Pseudomonas aeruginosa dnaA Chromosomal replication initiator protein DnaA

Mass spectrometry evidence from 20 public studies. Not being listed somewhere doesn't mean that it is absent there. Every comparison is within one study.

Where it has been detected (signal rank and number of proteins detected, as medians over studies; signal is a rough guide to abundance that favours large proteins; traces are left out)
  cultured cells (Pseudomonas aeruginosa with Pseudomonas phage phiKZ) | no. 410 of 3000 (2 studies, 330 to 480)
  cultured cells (Pseudomonas aeruginosa with Pseudomonas phage WCHPA-P1) | no. 520 of 3400 (1 study)
  cultured cells | no. 560 of 2700 (18 studies, middle half 500 to 1000)
  intracellular in epithelial cells (Pseudomonas aeruginosa with Homo sapiens) | no. 970 of 4200 (1 study)
  pellicle biofilm | no. 990 of 1800 (1 study)